## CD4.3 (Small ribosomal subunit protein uS10 domain-containing protein) in Caenorhabditis elegans

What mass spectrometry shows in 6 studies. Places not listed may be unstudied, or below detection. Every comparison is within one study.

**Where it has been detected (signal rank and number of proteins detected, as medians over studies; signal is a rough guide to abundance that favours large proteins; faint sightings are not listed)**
* whole body  no. 2100 of 5100 (3 studies, 1900 to 2700)
* whole organism  no. 2100 of 4100 (2 studies, 2100 to 2200)
* young adult  no. 2500 of 5400 (1 study)

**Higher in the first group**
* daf-2(e1370) vs wild type, both at day 15 of adulthood — whole adult C. elegans worms — 1.8× (n=4)

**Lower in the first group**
* day 15 vs day 1 of adulthood, wild type — whole adult C. elegans worms — 2× (n=4)
* adult day 12 vs adult day 2, both control RNAi — whole adult Caenorhabditis elegans worms fed E. coli HT115 — 1.5× (n=5)